LPS 24:2

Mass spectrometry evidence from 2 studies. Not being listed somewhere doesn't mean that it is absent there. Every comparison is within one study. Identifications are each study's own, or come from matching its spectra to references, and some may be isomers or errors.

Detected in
- epididymal adipose tissue (Mus musculus) | 1 study
- cerebral cortex (Mus musculus) | 1 study
- liver (Mus musculus) | 1 study
- skeletal muscle (Mus musculus) | 1 study

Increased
- liver of male C57BL/6J mice | aged (112 weeks) vs young (8 weeks) | 1.8x (n=5)